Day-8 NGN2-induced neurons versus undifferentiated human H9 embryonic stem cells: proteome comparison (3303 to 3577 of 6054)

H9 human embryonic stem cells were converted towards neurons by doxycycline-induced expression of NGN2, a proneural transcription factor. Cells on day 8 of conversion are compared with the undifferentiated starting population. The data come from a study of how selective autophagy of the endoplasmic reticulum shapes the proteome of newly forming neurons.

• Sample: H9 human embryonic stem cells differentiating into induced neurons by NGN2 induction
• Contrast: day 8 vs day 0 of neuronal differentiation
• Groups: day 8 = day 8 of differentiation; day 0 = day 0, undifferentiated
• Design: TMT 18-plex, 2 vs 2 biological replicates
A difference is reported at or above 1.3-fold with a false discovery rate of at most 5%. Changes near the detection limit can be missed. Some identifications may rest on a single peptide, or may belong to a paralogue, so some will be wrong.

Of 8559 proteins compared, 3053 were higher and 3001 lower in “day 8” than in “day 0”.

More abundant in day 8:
• COL7A1, Collagen alpha-1(VII) chain: 1.9×, 2/2 agree
• FHIP1B, FHF complex subunit HOOK-interacting protein 1B: 1.9×, 2/2 agree
• SLC31A1, High affinity copper uptake protein 1: 1.9×, 2/2 agree
• VPS16, Vacuolar protein sorting-associated protein 16 homolog: 1.9×, 2/2 agree
• PRKAA1, 5'-AMP-activated protein kinase catalytic subunit alpha-1: 1.9×, 2/2 agree
• CLCN3, H(+)/Cl(-) exchange transporter 3: 1.9×, 2/2 agree
• HIC2, Hypermethylated in cancer 2 protein: 1.9×, 2/2 agree
• GSTM4, Glutathione S-transferase Mu 4: 1.9×, 2/2 agree
• FLOT1, Flotillin-1: 1.9×, 2/2 agree
• TRAPPC14, Trafficking protein particle complex subunit 14: 1.9×, 2/2 agree
• LYRM7, Complex III assembly factor LYRM7: 1.9×, 2/2 agree
• SLC9A1, Sodium/hydrogen exchanger 1: 1.9×, 2/2 agree
• BRF1, Transcription factor IIIB 90 kDa subunit: 1.9×, 2/2 agree
• CMPK1, UMP-CMP kinase: 1.9×, 2/2 agree
• GNAS, Guanine nucleotide-binding protein G(s) subunit alpha isoforms XLas: 1.9×, 2/2 agree
• NRAS, GTPase NRas: 1.9×, 2/2 agree
• CLEC16A, Protein CLEC16A: 1.9×, 2/2 agree
• GRIPAP1, GRIP1-associated protein 1: 1.9×, 2/2 agree
• COMMD7, COMM domain-containing protein 7: 1.9×, 2/2 agree
• ILKAP, Integrin-linked kinase-associated serine/threonine phosphatase 2C: 1.9×, 2/2 agree
• NDUFS8, NADH dehydrogenase [ubiquinone] iron-sulfur protein 8, mitochondrial: 1.9×, 2/2 agree
• CCDC91, Coiled-coil domain-containing protein 91: 1.9×, 2/2 agree
• RNF146, E3 ubiquitin-protein ligase RNF146: 1.9×, 2/2 agree
• SUCLG2, Succinate--CoA ligase [GDP-forming] subunit beta, mitochondrial: 1.9×, 2/2 agree
• ALG3, Dol-P-Man:Man(5)GlcNAc(2)-PP-Dol alpha-1,3-mannosyltransferase: 1.9×, 2/2 agree
• BNIP1, Vesicle transport protein SEC20: 1.9×, 2/2 agree
• HEXD, Hexosaminidase D: 1.9×, 2/2 agree
• GYS1, Glycogen [starch] synthase, muscle: 1.9×, 2/2 agree
• ZFYVE27, Protrudin: 1.9×, 2/2 agree
• ATOX1, Copper transport protein ATOX1: 1.9×, 2/2 agree
• GRHPR, Glyoxylate reductase/hydroxypyruvate reductase: 1.9×, 2/2 agree
• TSC2, Tuberin: 1.9×, 2/2 agree
• TMEM185B, Transmembrane protein 185B: 1.9×, 2/2 agree
• AREL1, Apoptosis-resistant E3 ubiquitin protein ligase 1: 1.9×, 2/2 agree
• MAPKAPK2, MAP kinase-activated protein kinase 2: 1.9×, 2/2 agree
• PPIP5K1, Inositol hexakisphosphate and diphosphoinositol-pentakisphosphate kinase 1: 1.9×, 2/2 agree
• HIBADH, 3-hydroxyisobutyrate dehydrogenase, mitochondrial: 1.9×, 2/2 agree
• BORCS6, BLOC-1-related complex subunit 6: 1.9×, 2/2 agree
• RALGPS2, Ras-specific guanine nucleotide-releasing factor RalGPS2: 1.9×, 2/2 agree
• IDH3G, Isocitrate dehydrogenase [NAD] subunit gamma, mitochondrial: 1.9×, 2/2 agree
• SAMD8, Sphingomyelin synthase-related protein 1: 1.9×, 2/2 agree
• SNX13, Sorting nexin-13: 1.9×, 2/2 agree
• VBP1, Prefoldin subunit 3: 1.9×, 2/2 agree
• DBNL, Drebrin-like protein: 1.9×, 2/2 agree
• RFX5, DNA-binding protein RFX5: 1.9×, 2/2 agree
• ERN1, Serine/threonine-protein kinase/endoribonuclease IRE1: 1.9×, 2/2 agree
• GYPC, Glycophorin-C: 1.9×, 2/2 agree
• SPAG9, C-Jun-amino-terminal kinase-interacting protein 4: 1.9×, 2/2 agree
• ASAP2, Arf-GAP with SH3 domain, ANK repeat and PH domain-containing protein 2: 1.9×, 2/2 agree
• PI4KA, Phosphatidylinositol 4-kinase alpha: 1.9×, 2/2 agree
• H4C1, Histone H4: 1.9×, 2/2 agree
• ARRB2, Beta-arrestin-2: 1.9×, 2/2 agree
• MTX3, Metaxin-3: 1.9×, 2/2 agree
• ZNF316, Zinc finger protein 316: 1.9×, 2/2 agree
• MAP3K1, Mitogen-activated protein kinase kinase kinase 1: 1.9×, 2/2 agree
• LSM7, U6 snRNA-associated Sm-like protein LSm7: 1.9×, 2/2 agree
• ZDHHC6, Palmitoyltransferase ZDHHC6: 1.9×, 2/2 agree
• NANS, N-acetylneuraminate-9-phosphate synthase: 1.9×, 2/2 agree
• SGSM3, Small G protein signaling modulator 3: 1.9×, 2/2 agree
• GGPS1, Geranylgeranyl pyrophosphate synthase: 1.9×, 2/2 agree
• HTD2, Hydroxyacyl-thioester dehydratase type 2, mitochondrial: 1.9×, 2/2 agree
• CLIP2, CAP-Gly domain-containing linker protein 2: 1.9×, 2/2 agree
• RMND1, Required for meiotic nuclear division protein 1 homolog: 1.9×, 2/2 agree
• VAPB, Vesicle-associated membrane protein-associated protein B/C: 1.9×, 2/2 agree
• TWF1, Twinfilin-1: 1.9×, 2/2 agree
• PPP3CB, Serine/threonine-protein phosphatase 2B catalytic subunit beta isoform: 1.9×, 2/2 agree
• EXOG, Nuclease EXOG, mitochondrial: 1.9×, 2/2 agree
• GSK3A, Glycogen synthase kinase-3 alpha: 1.9×, 2/2 agree
• MAN2C1, Alpha-mannosidase 2C1: 1.9×, 2/2 agree
• NR2F6, Nuclear receptor subfamily 2 group F member 6: 1.9×, 2/2 agree
• NRF1, Nuclear respiratory factor 1: 1.9×, 2/2 agree
• PTEN, Phosphatidylinositol 3,4,5-trisphosphate 3-phosphatase and dual-specificity protein phosphatase PTEN: 1.9×, 2/2 agree
• CEP112, Centrosomal protein of 112 kDa: 1.9×, 2/2 agree
• TRAF6, TNF receptor-associated factor 6: 1.9×, 2/2 agree
• SENP8, Sentrin-specific protease 8: 1.9×, 2/2 agree
• RAB35, Ras-related protein Rab-35: 1.9×, 2/2 agree
• DIXDC1, Dixin: 1.9×, 2/2 agree
• ASL, Argininosuccinate lyase: 1.9×, 2/2 agree
• CAST, Calpastatin: 1.9×, 2/2 agree
• LAMA5, Laminin subunit alpha-5: 1.9×, 2/2 agree
• NDRG2, Protein NDRG2: 1.9×, 2/2 agree
• NLGN1, Neuroligin-1: 1.9×, 2/2 agree
• FAM98C, Protein FAM98C: 1.9×, 2/2 agree
• MYL6, Myosin light polypeptide 6: 1.9×, 2/2 agree
• NCSTN, Nicastrin: 1.9×, 2/2 agree
• OXCT1, Succinyl-CoA:3-ketoacid coenzyme A transferase 1, mitochondrial: 1.9×, 2/2 agree
• DTNBP1, Dysbindin: 1.9×, 2/2 agree
• PIK3C2B, Phosphatidylinositol 4-phosphate 3-kinase C2 domain-containing subunit beta: 1.9×, 2/2 agree
• HARS1, Histidine--tRNA ligase, cytoplasmic: 1.9×, 2/2 agree
• RUSC2, AP-4 complex accessory subunit RUSC2: 1.9×, 2/2 agree
• KMT2E, Inactive histone-lysine N-methyltransferase 2E: 1.9×, 2/2 agree
• H2AX, Histone H2AX: 1.9×, 2/2 agree
• NDUFS2, NADH dehydrogenase [ubiquinone] iron-sulfur protein 2, mitochondrial: 1.9×, 2/2 agree
• SYNRG, Synergin gamma: 1.9×, 2/2 agree
• SMTNL2, Smoothelin-like protein 2: 1.9×, 2/2 agree
• TMEM260, Protein O-mannosyl-transferase TMEM260: 1.9×, 2/2 agree
• SGSH, N-sulphoglucosamine sulphohydrolase: 1.9×, 2/2 agree
• UFL1, E3 UFM1-protein ligase 1: 1.9×, 2/2 agree
• AMOTL1, Angiomotin-like protein 1: 1.9×, 2/2 agree
• LIN7A, Protein lin-7 homolog A: 1.9×, 2/2 agree
• ATP2B1, Plasma membrane calcium-transporting ATPase 1: 1.9×, 2/2 agree
• TMEM222, Transmembrane protein 222: 1.9×, 2/2 agree
• MECR, Enoyl-[acyl-carrier-protein] reductase, mitochondrial: 1.9×, 2/2 agree
• ITFG2, KICSTOR complex protein ITFG2: 1.9×, 2/2 agree
• BTG1, Protein BTG1: 1.9×, 2/2 agree
• CRADD, Death domain-containing protein CRADD: 1.9×, 2/2 agree
• MYLK, Myosin light chain kinase, smooth muscle: 1.9×, 2/2 agree
• DHTKD1, 2-oxoadipate dehydrogenase complex component E1: 1.9×, 2/2 agree
• WDR11, WD repeat-containing protein 11: 1.9×, 2/2 agree
• SH3BGRL, Adapter SH3BGRL: 1.9×, 2/2 agree
• ORMDL2, ORM1-like protein 2: 1.9×, 2/2 agree
• CYP51A1, Lanosterol 14-alpha demethylase: 1.9×, 2/2 agree
• KPTN, KICSTOR complex protein kaptin: 1.9×, 2/2 agree
• PRKACA, cAMP-dependent protein kinase catalytic subunit alpha: 1.9×, 2/2 agree
• ERP44, Endoplasmic reticulum resident protein 44: 1.9×, 2/2 agree
• HNRNPLL, Heterogeneous nuclear ribonucleoprotein L-like: 1.9×, 2/2 agree
• RTL8B, Retrotransposon Gag-like protein 8B: 1.9×, 2/2 agree
• TRAPPC9, Trafficking protein particle complex subunit 9: 1.9×, 2/2 agree
• PRKAB1, 5'-AMP-activated protein kinase subunit beta-1: 1.9×, 2/2 agree
• PITPNA, Phosphatidylinositol transfer protein alpha isoform: 1.9×, 2/2 agree
• CUTA, Protein CutA: 1.9×, 2/2 agree
• PRDX1, Peroxiredoxin-1: 1.9×, 2/2 agree
• SGCB, Beta-sarcoglycan: 1.9×, 2/2 agree
• ATCAY, Caytaxin: 1.9×, 2/2 agree
• THTPA, Thiamine-triphosphatase: 1.9×, 2/2 agree
• FRMD6, FERM domain-containing protein 6: 1.9×, 2/2 agree
• SLC12A6, Solute carrier family 12 member 6: 1.9×, 2/2 agree
• COX6A1, Cytochrome c oxidase subunit 6A1, mitochondrial: 1.9×, 2/2 agree
• ARL8A, ADP-ribosylation factor-like protein 8A: 1.9×, 2/2 agree
• DNAJB2, DnaJ homolog subfamily B member 2: 1.9×, 2/2 agree
• PFKM, ATP-dependent 6-phosphofructokinase, muscle type: 1.9×, 2/2 agree
• WDR54, WD repeat-containing protein 54: 1.9×, 2/2 agree
• PCYOX1, Prenylcysteine oxidase 1: 1.9×, 2/2 agree
• HDGFL3, Hepatoma-derived growth factor-related protein 3: 1.9×, 2/2 agree
• VAV2, Guanine nucleotide exchange factor VAV2: 1.9×, 2/2 agree
• PKNOX2, Homeobox protein PKNOX2: 1.9×, 2/2 agree
• HSPA13, Heat shock 70 kDa protein 13: 1.9×, 2/2 agree

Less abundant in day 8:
• NCOR2, Nuclear receptor corepressor 2: 1.9×, 2/2 agree
• FAM193B, Protein FAM193B: 1.9×, 2/2 agree
• PMEL, Melanocyte protein PMEL: 1.9×, 2/2 agree
• CAPRIN1, Caprin-1: 1.9×, 2/2 agree
• RBM28, RNA-binding protein 28: 1.9×, 2/2 agree
• RPS28, Small ribosomal subunit protein eS28: 1.9×, 2/2 agree
• AGO2, Protein argonaute-2: 1.9×, 2/2 agree
• DHX29, ATP-dependent RNA helicase DHX29: 1.9×, 2/2 agree
• RIDA, 2-iminobutanoate/2-iminopropanoate deaminase: 1.9×, 2/2 agree
• RPL11, Large ribosomal subunit protein uL5: 1.9×, 2/2 agree
• ZNF507, Zinc finger protein 507: 1.9×, 2/2 agree
• DCAF4, DDB1- and CUL4-associated factor 4: 1.9×, 2/2 agree
• PRR12, Proline-rich protein 12: 1.9×, 2/2 agree
• GPI, Glucose-6-phosphate isomerase: 1.9×, 2/2 agree
• STX4, Syntaxin-4: 1.9×, 2/2 agree
• EIF4B, Eukaryotic translation initiation factor 4B: 1.9×, 2/2 agree
• CDK11B, Cyclin-dependent kinase 11B: 1.9×, 2/2 agree
• YEATS4, YEATS domain-containing protein 4: 1.9×, 2/2 agree
• KAT7, Histone acetyltransferase KAT7: 1.9×, 2/2 agree
• SNU13, NHP2-like protein 1: 1.9×, 2/2 agree
• LLPH, Protein LLP homolog: 1.9×, 2/2 agree
• RIMS4, Regulating synaptic membrane exocytosis protein 4: 1.9×, 2/2 agree
• ZNF451, E3 SUMO-protein ligase ZNF451: 1.9×, 2/2 agree
• EHMT2, Histone-lysine N-methyltransferase EHMT2: 1.9×, 2/2 agree
• NCAPD2, Condensin complex subunit 1: 1.9×, 2/2 agree
• UBE3D, E3 ubiquitin-protein ligase E3D: 1.9×, 2/2 agree
• TRMT10C, tRNA methyltransferase 10 homolog C: 1.9×, 2/2 agree
• SMC1A, Structural maintenance of chromosomes protein 1A: 1.9×, 2/2 agree
• GMPR2, GMP reductase 2: 1.9×, 2/2 agree
• POLD3, DNA polymerase delta subunit 3: 1.9×, 2/2 agree
• PPT1, Palmitoyl-protein thioesterase 1: 1.9×, 2/2 agree
• LMCD1, LIM and cysteine-rich domains protein 1: 1.9×, 2/2 agree
• REV1, DNA repair protein REV1: 1.9×, 2/2 agree
• CCDC186, Coiled-coil domain-containing protein 186: 1.9×, 2/2 agree
• ACTR5, Actin-related protein 5: 1.9×, 2/2 agree
• GIGYF1, GRB10-interacting GYF protein 1: 1.9×, 2/2 agree
• ZNF638, Zinc finger protein 638: 1.9×, 2/2 agree
• NDC80, Kinetochore protein NDC80 homolog: 1.9×, 2/2 agree
• NUP93, Nuclear pore complex protein Nup93: 1.9×, 2/2 agree
• SPAG7, Sperm-associated antigen 7: 1.9×, 2/2 agree
• PRIM1, DNA primase small subunit: 1.9×, 2/2 agree
• GLRX3, Glutaredoxin-3: 1.9×, 2/2 agree
• GATAD2A, Transcriptional repressor p66-alpha: 1.9×, 2/2 agree
• FASTKD1, FAST kinase domain-containing protein 1, mitochondrial: 1.9×, 2/2 agree
• GTF2H3, General transcription factor IIH subunit 3: 1.8×, 2/2 agree
• CCNF, Cyclin-F: 1.8×, 2/2 agree
• SON, Protein SON: 1.8×, 2/2 agree
• DPH2, 2-(3-amino-3-carboxypropyl)histidine synthase subunit 2: 1.8×, 2/2 agree
• ZNF644, Zinc finger protein 644: 1.8×, 2/2 agree
• ZMYM3, Zinc finger MYM-type protein 3: 1.8×, 2/2 agree
• KIF21A, Kinesin-like protein KIF21A: 1.8×, 2/2 agree
• PACSIN2, Protein kinase C and casein kinase substrate in neurons protein 2: 1.8×, 2/2 agree
• RBFA, Putative ribosome-binding factor A, mitochondrial: 1.8×, 2/2 agree
• SPRY4, Protein sprouty homolog 4: 1.8×, 2/2 agree
• ARMCX4, Armadillo repeat-containing X-linked protein 4: 1.8×, 2/2 agree
• THOC6, THO complex subunit 6: 1.8×, 2/2 agree
• ZWINT, Outer kinetochore KNL1 complex subunit ZWINT: 1.8×, 2/2 agree
• ZCCHC10, Zinc finger CCHC domain-containing protein 10: 1.8×, 2/2 agree
• ORC4, Origin recognition complex subunit 4: 1.8×, 2/2 agree
• MPHOSPH6, M-phase phosphoprotein 6: 1.8×, 2/2 agree
• NUP37, Nucleoporin Nup37: 1.8×, 2/2 agree
• ISYNA1, Inositol-3-phosphate synthase 1: 1.8×, 2/2 agree
• LMO4, LIM domain transcription factor LMO4: 1.8×, 2/2 agree
• TRERF1, Transcriptional-regulating factor 1: 1.8×, 2/2 agree
• RPL19, Large ribosomal subunit protein eL19: 1.8×, 2/2 agree
• PLEKHA5, Pleckstrin homology domain-containing family A member 5: 1.8×, 2/2 agree
• LARGE1, Xylosyl- and glucuronyltransferase LARGE1: 1.8×, 2/2 agree
• MTPAP, Poly(A) RNA polymerase, mitochondrial: 1.8×, 2/2 agree
• CACTIN, Splicing factor Cactin: 1.8×, 2/2 agree
• DIDO1, Death-inducer obliterator 1: 1.8×, 2/2 agree
• SPPL2B, Signal peptide peptidase-like 2B: 1.8×, 2/2 agree
• POLR1C, DNA-directed RNA polymerases I and III subunit RPAC1: 1.8×, 2/2 agree
• N4BP2L1, NEDD4-binding protein 2-like 1: 1.8×, 2/2 agree
• STARD13, StAR-related lipid transfer protein 13: 1.8×, 2/2 agree
• CLNS1A, Methylosome subunit pICln: 1.8×, 2/2 agree
• RPL13, Large ribosomal subunit protein eL13: 1.8×, 2/2 agree
• KNTC1, Kinetochore-associated protein 1: 1.8×, 2/2 agree
• SGO1, Shugoshin 1: 1.8×, 2/2 agree
• GCC2, GRIP and coiled-coil domain-containing protein 2: 1.8×, 2/2 agree
• RRP9, U3 small nucleolar RNA-interacting protein 2: 1.8×, 2/2 agree
• EMSY, BRCA2-interacting transcriptional repressor EMSY: 1.8×, 2/2 agree
• PELP1, Proline-, glutamic acid- and leucine-rich protein 1: 1.8×, 2/2 agree
• CIT, Citron Rho-interacting kinase: 1.8×, 2/2 agree
• ATP13A2, Polyamine-transporting ATPase 13A2: 1.8×, 2/2 agree
• CASKIN2, Caskin-2: 1.8×, 2/2 agree
• SPEN, Msx2-interacting protein: 1.8×, 2/2 agree
• ZNF460, Zinc finger protein 460: 1.8×, 2/2 agree
• POLR3E, DNA-directed RNA polymerase III subunit RPC5: 1.8×, 2/2 agree
• ZDHHC7, Palmitoyltransferase ZDHHC7: 1.8×, 2/2 agree
• EIF4G3, Eukaryotic translation initiation factor 4 gamma 3: 1.8×, 2/2 agree
• EEF1E1, Eukaryotic translation elongation factor 1 epsilon-1: 1.8×, 2/2 agree
• SLC25A17, Peroxisomal membrane protein PMP34: 1.8×, 2/2 agree
• FTH1, Ferritin heavy chain: 1.8×, 2/2 agree
• TMED3, Transmembrane emp24 domain-containing protein 3: 1.8×, 2/2 agree
• MACC1, Metastasis-associated in colon cancer protein 1: 1.8×, 2/2 agree
• UAP1L1, UDP-N-acetylhexosamine pyrophosphorylase-like protein 1: 1.8×, 2/2 agree
• BAZ2A, Bromodomain adjacent to zinc finger domain protein 2A: 1.8×, 2/2 agree
• SOX12, Transcription factor SOX-12: 1.8×, 2/2 agree
• BARGIN, Bargin: 1.8×, 2/2 agree
• ZNFX1, NFX1-type zinc finger-containing protein 1: 1.8×, 2/2 agree
• PPFIBP1, Liprin-beta-1: 1.8×, 2/2 agree
• TDP1, Tyrosyl-DNA phosphodiesterase 1: 1.8×, 2/2 agree
• SEC14L1, SEC14-like protein 1: 1.8×, 2/2 agree
• TAF5, Transcription initiation factor TFIID subunit 5: 1.8×, 2/2 agree
• HNRNPF, Heterogeneous nuclear ribonucleoprotein F: 1.8×, 2/2 agree
• CECR2, Chromatin remodeling regulator CECR2: 1.8×, 2/2 agree
• NOP9, Nucleolar protein 9: 1.8×, 2/2 agree
• ZFYVE21, Zinc finger FYVE domain-containing protein 21: 1.8×, 2/2 agree
• ZC3H18, Zinc finger CCCH domain-containing protein 18: 1.8×, 2/2 agree
• TFDP1, Transcription factor Dp-1: 1.8×, 2/2 agree
• PNKP, Bifunctional polynucleotide phosphatase/kinase: 1.8×, 2/2 agree
• RFC3, Replication factor C subunit 3: 1.8×, 2/2 agree
• RNF213, E3 ubiquitin-protein ligase RNF213: 1.8×, 2/2 agree
• UGGT2, UDP-glucose:glycoprotein glucosyltransferase 2: 1.8×, 2/2 agree
• FOXP1, Forkhead box protein P1: 1.8×, 2/2 agree
• BCAR1, Breast cancer anti-estrogen resistance protein 1: 1.8×, 2/2 agree
• GEMIN8, Gem-associated protein 8: 1.8×, 2/2 agree
• GFOD1, Glucose-fructose oxidoreductase domain-containing protein 1: 1.8×, 2/2 agree
• CRTAP, Cartilage-associated protein: 1.8×, 2/2 agree
• BRD7, Bromodomain-containing protein 7: 1.8×, 2/2 agree
• IBTK, Inhibitor of Bruton tyrosine kinase: 1.8×, 2/2 agree
• SET, Protein SET: 1.8×, 2/2 agree
• DNAJC15, DnaJ homolog subfamily C member 15: 1.8×, 2/2 agree
• CSNK1D, Casein kinase I isoform delta: 1.8×, 2/2 agree
• ACSL3, Fatty acid CoA ligase Acsl3: 1.8×, 2/2 agree
• RNF169, E3 ubiquitin-protein ligase RNF169: 1.8×, 2/2 agree
• ALDOC, Fructose-bisphosphate aldolase C: 1.8×, 2/2 agree
• LIMD1, LIM domain-containing protein 1: 1.8×, 2/2 agree
• MTIF3, Translation initiation factor IF-3, mitochondrial: 1.8×, 2/2 agree
• SRRD, SRR1-like protein: 1.8×, 2/2 agree
• BRAP, BRCA1-associated protein: 1.8×, 2/2 agree
• UNC45A, Protein unc-45 homolog A: 1.8×, 2/2 agree
• EP300, Histone acetyltransferase p300: 1.8×, 2/2 agree
• LDLRAP1, Low density lipoprotein receptor adapter protein 1: 1.8×, 2/2 agree
• ALDH1B1, Aldehyde dehydrogenase X, mitochondrial: 1.8×, 2/2 agree
• RPS2, Small ribosomal subunit protein uS5: 1.8×, 2/2 agree
• SPDL1, Protein Spindly: 1.8×, 2/2 agree
• FCGRT, IgG receptor FcRn large subunit p51: 1.8×, 2/2 agree